**Glycine max Ras-related protein RABA2a (LOC100797258) [C6TJF9]**

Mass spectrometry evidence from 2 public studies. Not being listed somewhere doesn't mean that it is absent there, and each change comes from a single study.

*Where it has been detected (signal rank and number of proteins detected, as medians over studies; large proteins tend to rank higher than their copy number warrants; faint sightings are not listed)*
- seed	rank 1200 of 3500 (1 study)
- root	rank 1800 of 5500 (1 study)

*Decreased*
- flooding (2 days) vs non-flooded, in wild type, in roots including hypocotyl of 4-day-old soybean seedlings, cultivar Enrei: 1.8× (n=3)
- flooding (2 days) vs non-flooded, in mutant line, in roots including hypocotyl of 4-day-old soybean seedlings, flooding-tolerant mutant line: 2× (n=3)